**Proteome of untreated Rhizophagus irregularis spores (1 to 283 of 2834)**

Rhizophagus irregularis is an arbuscular mycorrhizal fungus that colonises the roots of most land plants and relies on its host for carbon. Spores of strain DAOM197198 were harvested from carrot root organ cultures, and this sample is the untreated starting point, before any incubation in mock medium or rice root exudate. Whole ground spores were extracted and the fungal proteins measured.

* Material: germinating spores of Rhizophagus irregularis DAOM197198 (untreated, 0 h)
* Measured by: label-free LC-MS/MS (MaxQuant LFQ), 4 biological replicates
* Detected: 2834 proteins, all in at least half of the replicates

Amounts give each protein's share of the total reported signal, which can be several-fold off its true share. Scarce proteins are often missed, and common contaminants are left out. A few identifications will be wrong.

* GLOIN_2v1490238 (Conserved fungal protein)  20000 ppm
* GLOIN_2v1496175 (6-phosphogluconate dehydrogenase, decarboxylating)  16000 ppm
* RIR_0969900 (Aryl-alcohol dehydrogenase aad14)  13000 ppm
* GLOIN_2v1544432 (Fatty acid oxygenase)  13000 ppm
* GLOIN_2v1699035 (Elongation factor 1-alpha)  12000 ppm
* GLOIN_2v1561425 (Carbohydrate-binding module family 50 protein)  11000 ppm
* GLOIN_2v1539680 (Fumarate reductase)  10000 ppm
* GLOINDRAFT_349521 (Putative ribosomal protein s17 protein)  10000 ppm
* GLOIN_2v1629222 (Peroxiredoxin)  8200 ppm
* GLOIN_2v1618654 (Sh3 domain protein ysc84p)  8000 ppm
* GLOIN_2v1617467 (Ricin B lectin domain-containing protein)  8000 ppm
* RIR_2817700 (Uncharacterized protein)  7800 ppm
* RIR_1832200 (Hemocyanin II)  6900 ppm
* RIR_0845300 (Elongation factor 2)  6200 ppm
* GLOIN_2v1710101 (Lipid droplet-associated perilipin protein)  6100 ppm
* GLOIN_2v1556464 (Thioredoxin)  6100 ppm
* RIR_2973500 (Aconitate hydratase, mitochondrial)  5600 ppm
* RIR_2114100 (Tripeptidyl-peptidase II)  5600 ppm
* GLOIN_2v1541065 (Aminopeptidase)  5500 ppm
* GLOIN_2v1498193 (Uncharacterized protein)  5200 ppm
* RIR_2585800 (Ornithine aminotransferase)  5100 ppm
* RIR_0428600 (Multifunctional beta-oxidation protein)  5100 ppm
* RIR_1924000 (Isocitrate lyase)  4900 ppm
* RIR_2128500 (Nmra-like family protein)  4900 ppm
* GLOIN_2v1604363 (Uncharacterized protein)  4800 ppm
* GLOIN_2v1558905 (L-malate dehydrogenase)  4700 ppm
* RIR_1135200 (Uncharacterized protein)  4700 ppm
* RIR_1959000 (Cytosol aminopeptidase)  4500 ppm
* GLOIN_2v1603781 (Uncharacterized protein)  4500 ppm
* GLOIN_2v1543605 (Nmra-like family protein)  4500 ppm
* RIR_0844800 (Heat shock protein hsp20/hsp26)  4500 ppm
* GLOIN_2v1654193 (Phospholipase D1/2)  4400 ppm
* RIR_0648100  4300 ppm
* RIR_3285000 (3-hydroxyisobutyrate dehydrogenase)  4200 ppm
* RIR_3272600 (Glucose-6-phosphate 1-dehydrogenase)  4200 ppm
* GLOIN_2v1606651 (Uncharacterized protein)  4100 ppm
* GLOIN_2v1700579 (Universal stress protein a-like protein)  4000 ppm
* RIR_2692000 (Ribosomal protein s17)  3900 ppm
* GLOIN_2v1616354 (Phosphoglycerate kinase)  3900 ppm
* GLOIN_2v1726817 (Calcineurin temperature suppressor cts1)  3900 ppm
* GLOIN_2v1560646 (Transketolase)  3800 ppm
* GLOIN_2v1726827 (Calcineurin temperature suppressor cts1)  3800 ppm
* RIR_2708000 (UDP-glucose 4-epimerase)  3700 ppm
* RIR_0930700 (Short-chain dehydrogenase/reductase sdr)  3700 ppm
* GLOIN_2v1612751 (Elongation factor 1-gamma)  3700 ppm
* GLOIN_2v1700945 (Superoxide dismutase)  3700 ppm
* GLOIN_2v1504510 (Isoflavone reductase family protein cipa)  3700 ppm
* RIR_0428500 (HSP20 family protein)  3700 ppm
* GLOIN_2v1623019 (Ketol-acid reductoisomerase, mitochondrial)  3600 ppm
* RIR_2338300 (Phosphoenolpyruvate carboxykinase(ATP))  3600 ppm
* RIR_1119000 (Uncharacterized protein)  3500 ppm
* GLOIN_2v1575015 (Aldehyde dehydrogenase(NAD+))  3500 ppm
* GLOIN_2v1506258 (NAD(P)-binding protein)  3400 ppm
* GLOIN_2v1661458 (Fructose-bisphosphate aldolase)  3300 ppm
* GLOIN_2v1653484 (Fad-linked oxidase)  3300 ppm
* RIR_1981700 (Glucosamine--fructose-6-phosphate aminotransferase)  3300 ppm
* GLOIN_2v1726822 (Calcineurin temperature suppressor cts1)  3200 ppm
* RIR_2705000 (Acetyl-CoA C-acyltransferase)  3100 ppm
* GLOIN_2v1673661 (Poly(U)-specific endoribonuclease)  3000 ppm
* GLOIN_2v1646890 (Glutamine synthetase)  3000 ppm
* RIR_0495600 (T-complex protein 1, theta subunit-1)  2900 ppm
* GLOIN_2v1604955 (Transaldolase)  2900 ppm
* GLOIN_2v1502793 (Acetyl-coenzyme A synthetase)  2800 ppm
* RIR_0853800 (Rab GDP dissociation inhibitor)  2800 ppm
* GLOIN_2v1704633 (11beta-hydroxysteroid dehydrogenase-like, putative)  2800 ppm
* RIR_3065700 (Upf0187-domain-containing protein)  2800 ppm
* RIR_2708500 (Malate dehydrogenase)  2700 ppm
* GLOINDRAFT_339825 (Putative thioredoxin peroxidase)  2700 ppm
* RIR_2555600 (Nucleoside diphosphate kinase)  2700 ppm
* RIR_1971900 (Multifunctional fusion protein)  2700 ppm
* RIR_2246200 (Mitochondrial inorganic phosphate transporter (Predicted))  2700 ppm
* GLOINDRAFT_337031 (Inducer of sexual development sds23/moc1)  2600 ppm
* GLOIN_2v1783996 (ADP/ATP carrier protein)  2600 ppm
* RIR_0175800 (40S ribosomal protein S18)  2600 ppm
* GLOIN_2v1448956 (Histone H3)  2600 ppm
* GLOIN_2v1738316 (Uncharacterized protein)  2600 ppm
* GLOIN_2v1776352 (Flagellar calcium-binding protein-like)  2600 ppm
* RIR_1832300 (Hemocyanin II)  2500 ppm
* RIR_0255100 (Peptidyl-prolyl cis-trans isomerase)  2500 ppm
* RIR_2556300 (Ubiquitin carboxyl-terminal hydrolase)  2500 ppm
* GLOIN_2v1529178 (Putative membrane permease)  2500 ppm
* RIR_1799300 (Glucose-6-phosphate isomerase)  2500 ppm
* RIR_2022000 (Peroxiredoxin)  2400 ppm
* GLOIN_2v1527339 (Aryl-alcohol dehydrogenase aad14)  2400 ppm
* GLOINDRAFT_142583 (T-complex protein 1 subunit eta)  2400 ppm
* RIR_2369400 (40S ribosomal protein S4)  2300 ppm
* GLOIN_2v1770252 (Glutathione reductase)  2300 ppm
* GLOIN_2v1541450 (Glutathione S-transferase omega)  2300 ppm
* RIR_1797600 (Peroxidase)  2300 ppm
* RIR_2122900 (60S ribosomal protein L5)  2300 ppm
* RIR_0099600 (Peroxidase)  2300 ppm
* RIR_3269400 (Protein flug)  2200 ppm
* GLOIN_2v1569022 (Heat shock 70kDa protein 4)  2200 ppm
* RIR_1565800 (GDPmannose 4,6-dehydratase)  2200 ppm
* RIR_3267800 (Carbonic anhydrase)  2200 ppm
* GLOIN_2v1647638 (Aspartate aminotransferase)  2200 ppm
* GLOIN_2v1681614 (Uncharacterized protein)  2200 ppm
* GLOIN_2v1603242 (Superoxide dismutase)  2200 ppm
* RIR_2246100 (60S ribosomal protein L7)  2200 ppm
* RIR_3078700 (Pyruvate carboxylase)  2200 ppm
* GLOIN_2v1664337 (Putative ubiquinol cytochrome-c reductase core protein 2)  2100 ppm
* GLOIN_2v1689367 (Protein YOP1)  2100 ppm
* RIR_3362000 (Saccharopepsin)  2100 ppm
* RIR_3304700 (Ribosomal 60S subunit protein L14)  2100 ppm
* RIR_1092700 (Enoyl reductase)  2000 ppm
* RIR_2189800 (Cerevisin)  2000 ppm
* RIR_1527200 (Sam-dependent methyltransferase)  2000 ppm
* RIR_1283700 (Vacuolar protein sorting-associated protein)  2000 ppm
* GLOIN_2v1727062 (60S acidic ribosomal protein P0)  2000 ppm
* RPS0 (40S ribosomal protein S0)  2000 ppm
* RIR_2374500 (1,4-alpha-glucan-branching enzyme)  2000 ppm
* GLOIN_2v1654649 (Glutamine synthetase)  2000 ppm
* GLOIN_2v1633798 (Elongation factor 1-beta)  1900 ppm
* GLOIN_2v1642255 (UDP-glucose 6-dehydrogenase)  1900 ppm
* GLOIN_2v1659445 (Ribosomal 40S subunit protein S16)  1900 ppm
* RIR_3085700 (Meiotic chromosome segregation protein meu6)  1900 ppm
* GLOIN_2v1670231 (T-complex protein 1 subunit delta)  1800 ppm
* GLOINDRAFT_64034 (Dynein heavy chain 1, cytosolic)  1800 ppm
* GLOINDRAFT_348079 (40S ribosomal protein S7)  1800 ppm
* RIR_0441800 (Ubiquitin-activating enzyme E1)  1800 ppm
* GLOIN_2v1741714 (Nudix hydrolase 3-like)  1800 ppm
* RIR_2574900 (Phosphatidylserine decarboxylase family protein)  1800 ppm
* RIR_1927400 (E3 ubiquitin-protein ligase HUWE1)  1800 ppm
* RIR_1668900 (Protein disulfide-isomerase)  1700 ppm
* GLOIN_2v1657707 (Curved DNA-binding protein cdb4, peptidase family)  1700 ppm
* RIR_0289800 (Btb domain transcription factor)  1700 ppm
* GLOIN_2v1790496 (Urease)  1700 ppm
* GLOINDRAFT_196636 (Profilin)  1700 ppm
* GLOIN_2v1769952 (Enoyl-CoA hydratase)  1700 ppm
* RIR_3437600 (3-isopropylmalate dehydrogenase)  1700 ppm
* GLOINDRAFT_345848 (Apoptosis-inducing factor)  1600 ppm
* GLOIN_2v1499669 (Glutathione S-transferase)  1600 ppm
* GLOIN_2v1639397 (Uncharacterized protein)  1600 ppm
* GLOIN_2v1625093 (Bifunctional purine biosynthesis protein ade17)  1600 ppm
* GLOIN_2v1590307 (Mismatch base pair and cruciform DNA recognition protein hmp1)  1600 ppm
* RIR_1568900 (Triosephosphate isomerase)  1600 ppm
* RIR_2850000 (Prohibitin)  1600 ppm
* GLOIN_2v1534542 (von willebrand factor type a domain protein)  1600 ppm
* GLOIN_2v1578130 (Vacuolar proton pump subunit B)  1600 ppm
* GLOIN_2v1836290 (Phenylpyruvate tautomerase)  1600 ppm
* RIR_1235400 (Glyoxal oxidase)  1500 ppm
* GLOIN_2v1642062 (Conserved fungal protein)  1500 ppm
* GLOINDRAFT_178870 (Acetyl-Coenzyme A acyltransferase 2)  1400 ppm
* GLOIN_2v1575036 (Putative ser/thr protein phosphatase 2A regulatory subunit A)  1400 ppm
* RIR_2315500 (Putative lipase, class 3)  1400 ppm
* RIR_2103700 (Alpha/beta hydrolase)  1400 ppm
* RIR_2778200 (Mynd domain protein)  1400 ppm
* GLOIN_2v1761633 (UTP--glucose-1-phosphate uridylyltransferase)  1400 ppm
* RIR_3320100 (Carbamoyl-phosphate synthase large subunit)  1400 ppm
* GLOINDRAFT_349313 (Malic enzyme)  1400 ppm
* GLOIN_2v1673349 (Proteasome subunit alpha type)  1400 ppm
* GLOINDRAFT_337122  1400 ppm
* GLOIN_2v1446383 (Nuclease s1)  1400 ppm
* GLOIN_2v1516968 (40S ribosomal protein S19)  1400 ppm
* GLOIN_2v1491515 (Acyl-CoA dehydrogenase/oxidase)  1400 ppm
* GLOIN_2v1646565 (Proteasome subunit beta)  1400 ppm
* RIR_2629400 (Microsomal glutathione S-transferase 3)  1400 ppm
* RIR_1162400 (F1F0 ATP synthase subunit 5)  1300 ppm
* GLOIN_2v1528221 (Citrate synthase)  1300 ppm
* GLOIN_2v1555182 (Inducer of sexual development sds23/moc1)  1300 ppm
* GLOIN_2v1564908 (NADH-cytochrome b5 reductase)  1300 ppm
* GLOIN_2v1705841 (Nicotinamide phosphoribosyltransferase)  1300 ppm
* RIR_2539500 (Long-chain-fatty-acid-CoA ligase)  1300 ppm
* GLOIN_2v1582750 (Glycosyltransferase family 20 protein)  1300 ppm
* GLOIN_2v1637317 (Crystal protein et79)  1300 ppm
* RIR_0358600 (S-adenosylmethionine synthase)  1300 ppm
* GLOIN_2v1452378 (26S proteasome regulatory complex component)  1300 ppm
* GLOIN_2v1537627 (ATP-dependent Clp protease ATP-binding subunit ClpB)  1300 ppm
* GLOIN_2v1582012 (Eukaryotic translation initiation factor 2C)  1300 ppm
* GLOIN_2v1466044 (60S ribosomal protein L10)  1300 ppm
* GLOIN_2v1858003 (Aldo/keto reductase)  1300 ppm
* RIR_0176100 (T-complex protein 1 subunit zeta)  1300 ppm
* RIR_2112200 (Glycosyl hydrolase)  1300 ppm
* GLOIN_2v1599597 (Tubulin beta chain)  1300 ppm
* GLOIN_2v1572860 (Actin protein Cofilin)  1300 ppm
* RIR_1466300 (ATP-dependent RNA helicase DDX60)  1300 ppm
* RIR_1315900 (Isoflavone reductase family protein cipa)  1300 ppm
* GLOIN_2v1569981 (Acyl-CoA dehydrogenase protein)  1300 ppm
* GLOIN_2v1699270 (60S ribosomal protein L13)  1200 ppm
* GLOIN_2v1703429 (Ribosomal 60S subunit protein L22)  1200 ppm
* GLOIN_2v1526883 (Acyl-coa dehydrogenase)  1200 ppm
* GLOIN_2v1610560 (Glucose-6-phosphate 1-epimerase)  1200 ppm
* GLOIN_2v1615982 (Proteasome subunit alpha type)  1200 ppm
* RIR_0494400 (26S proteasome regulatory subunit RPN2)  1200 ppm
* GLOIN_2v1707863 (26S proteasome regulatory subunit RPN1)  1200 ppm
* RIR_3488200 (3-oxo-5-alpha-steroid 4-dehydrogenase protein)  1200 ppm
* GLOIN_2v1497092 (Calcium-transporting ATPase)  1200 ppm
* GLOIN_2v1734541 (88 kDa immunoreactive mannoprotein mp88)  1200 ppm
* GLOIN_2v1744225 (Putative glutathione S-transferase)  1200 ppm
* XR2 (D-xylose reductase)  1200 ppm
* RIR_2045700 (Zinc knuckle transcription factor)  1200 ppm
* RIR_3036500 (40S ribosomal protein S1)  1200 ppm
* RIR_0828300 (Glycyl-tRNA synthetase)  1200 ppm
* GLOIN_2v1868009 (Uncharacterized protein)  1200 ppm
* GLOIN_2v1791210 (AAA+ ATPase domain-containing protein)  1200 ppm
* GLOIN_2v1609357 (60S ribosomal protein L12)  1200 ppm
* GLOIN_2v1814473 (Ca2+-dependent lipid-binding protein)  1200 ppm
* RIR_0492200 (Xaa-Pro aminopeptidase)  1200 ppm
* GLOINDRAFT_337284 (F-type H+-transporting ATPase subunit b)  1100 ppm
* RIR_1041500 (Propionyl-CoA carboxylase alpha chain)  1100 ppm
* GLOIN_2v1776379 (Staphylococcal nuclease domain-containing protein 1)  1100 ppm
* RIR_1824200 (L-lactate dehydrogenase)  1100 ppm
* GLOIN_2v1561434 (Phosphatase 2C-like domain-containing protein)  1100 ppm
* RIR_2706400 (Clathrin heavy chain)  1100 ppm
* GLOIN_2v1772423 (60S ribosomal protein L20)  1100 ppm
* RIR_2338200 (Phosphoenolpyruvate carboxykinase(ATP))  1100 ppm
* RIR_0841200 (Eukaryotic translation initiation factor 5A)  1100 ppm
* RIR_1081500 (Hydroxyacylglutathione hydrolase)  1100 ppm
* RIR_2492600 (T-complex protein 1 subunit epsilon)  1100 ppm
* RIR_1944200 (Adenosylhomocysteinase)  1100 ppm
* GLOIN_2v1677904 (60S ribosomal protein L28e)  1100 ppm
* RIR_3306600 (Adenosine kinase)  1100 ppm
* GLOIN_2v1627886 (40S ribosomal protein S10b)  1100 ppm
* GLOIN_2v1611248 (Uncharacterized protein)  1100 ppm
* GLOIN_2v1578297 (2,3-bisphosphoglycerate-independent phosphoglycerate mutase)  1100 ppm
* RIR_0755400 (Phosphotransferase)  1000 ppm
* GLOIN_2v1756618 (Putative vacuolar ATP synthase subunit E)  1000 ppm
* GLOIN_2v1687986 (Actin-binding protein Fragmin)  1000 ppm
* GLOIN_2v1453866 (40S ribosomal protein S13)  1000 ppm
* GLOINDRAFT_156531 (26S proteasome regulatory complex subunit Rpn7)  1000 ppm
* GLOIN_2v1656795 (Phosphoacetylglucosamine mutase)  1000 ppm
* RIR_0183900 (ATP synthase F1, gamma subunit)  1000 ppm
* GLOIN_2v1721680 (Cell wall organization and biogenesis-related protein, putative)  1000 ppm
* GLOIN_2v1656276 (Fad isoamyl alcohol oxidase protein)  990 ppm
* GLOIN_2v1679740 (Chaperonin Cpn10)  990 ppm
* GLOIN_2v1588279 (26S proteasome non-ATPase regulatory subunit 3)  980 ppm
* RIR_1267000 (Saccharopine dehydrogenase)  970 ppm
* GLOIN_2v1635297 (Histone H3)  970 ppm
* RIR_1579600 (60S ribosomal protein L11)  970 ppm
* RIR_0161300 (Succinate--CoA ligase)  970 ppm
* GLOIN_2v1570391 (Proteasome subunit alpha type)  970 ppm
* ADI1 (1,2-dihydroxy-3-keto-5-methylthiopentene dioxygenase)  970 ppm
* RIR_2585700 (Ribosomal 40S subunit protein S22)  970 ppm
* GLOIN_2v1610795 (Isocitrate dehydrogenase)  960 ppm
* RIR_0357400 (Histone H2A)  960 ppm
* GLOIN_2v1604354 (Uncharacterized protein)  960 ppm
* RIR_3479800 (Ribosomal 40S subunit protein S9)  960 ppm
* RIR_2658300 (Aldo-keto reductase)  950 ppm
* RIR_1567700 (4-alpha-glucanotransferase / amylo-1,6-glucosidase-debranching)  950 ppm
* RIR_2713700 (2-isopropylmalate synthase)  950 ppm
* GLOIN_2v1704038 (Reticulon-like protein)  940 ppm
* GLOIN_2v1680434 (Carbohydrate-binding module family 12 protein)  940 ppm
* GLOIN_2v1644250 (Alanine-glyoxylate transaminase / serine-glyoxylate transaminase / serine-pyruvate transaminase)  940 ppm
* GLOINDRAFT_337579 (Peptidase M20 domain-containing protein 2)  930 ppm
* GLOIN_2v1585522 (Calnexin)  920 ppm
* RIR_3340800 (Kelch-like protein 17)  920 ppm
* GLOINDRAFT_343320  920 ppm
* GLOIN_2v1653058 (Actin cortical patch component aip1)  910 ppm
* RIR_3267300 (Ribosomal 60S subunit protein L31)  910 ppm
* GLOIN_2v1533357 (V-type proton ATPase subunit a)  910 ppm
* GLOIN_2v1542350 (Pyruvate kinase)  910 ppm
* GLOIN_2v1564431 (NADH dehydrogenase (Ubiquinone) Fe-S protein 1)  910 ppm
* GLOIN_2v1695009 (Ubiquitin carboxyl-terminal hydrolase)  890 ppm
* GLOIN_2v1636747 (Btb/poz domain-containing protein 9)  890 ppm
* GLOIN_2v1507238 (ThiJ/PfpI domain-containing protein)  890 ppm
* RIR_1832400 (Hemocyanin II)  890 ppm
* RIR_3264600 (p23 chaperone protein wos2)  880 ppm
* GLOIN_2v1585600 (Putative short chain dehydrogenase)  870 ppm
* GLOIN_2v1765709 (Leucine-tRNA ligase)  870 ppm
* GLOIN_2v1493019 (Proteasome subunit beta)  860 ppm
* GLOIN_2v1623974 (Phenylalanine-4-hydroxylase)  860 ppm
* GLOIN_2v1727268 (Heat shock protein hsp20/hsp26)  860 ppm
* GLOIN_2v1742123 (2,4-dienoyl-CoA reductase)  850 ppm
* RIR_2556900 (Peptidylprolyl isomerase)  850 ppm
* GLOIN_2v1589842 (40S ribosomal protein S25)  850 ppm
* RIR_1944100 (Adenosylhomocysteinase)  840 ppm
* RIR_1257400 (Outer membrane voltage-dependent anion-selective channel)  830 ppm
* GLOIN_2v1713073 (Putative heat shock protein)  830 ppm
* GLOIN_2v1604025 (Sulfide quinone oxidoreductase, mitochondrial)  820 ppm
* GLOINDRAFT_327228 (Uncharacterized protein)  820 ppm
* GLOIN_2v1521292 (Acyl-coenzyme A oxidase)  820 ppm
* RIR_1955100 (Ribosomal 60S subunit protein L8)  820 ppm
* GLOIN_2v1726462 (Histidine biosynthesis trifunctional protein)  810 ppm
* RIR_0363600 (Ribosomal 60S subunit protein L16)  810 ppm
* GLOIN_2v1464550 (Serine/threonine-protein phosphatase)  800 ppm
* GLOIN_2v1578704 (Calcineurin temperature suppressor cts1)  800 ppm
* GLOIN_2v1599873 (Histone H2A)  800 ppm
* GLOIN_2v1530019 (F-box domain-containing protein)  790 ppm
* GLOIN_2v1450681 (Proteasome subunit beta)  790 ppm
* RIR_2556800 (Putative translationally-controlled tumor protein)  790 ppm
* RIR_0022500 (40S ribosomal protein S12)  790 ppm
* GLOIN_2v1498245 (Leukotriene A(4) hydrolase)  790 ppm
* GLOIN_2v1562353 (Argininosuccinate synthase)  780 ppm

Lipid storage and use are prominent near the top: a lipid droplet perilipin, the multifunctional beta-oxidation protein, isocitrate lyase and phosphoenolpyruvate carboxykinase. Together these suggest stored fat being turned into sugar through the glyoxylate cycle. The pentose phosphate pathway also stands out, with 6-phosphogluconate dehydrogenase, glucose-6-phosphate dehydrogenase and transketolase all ranking high.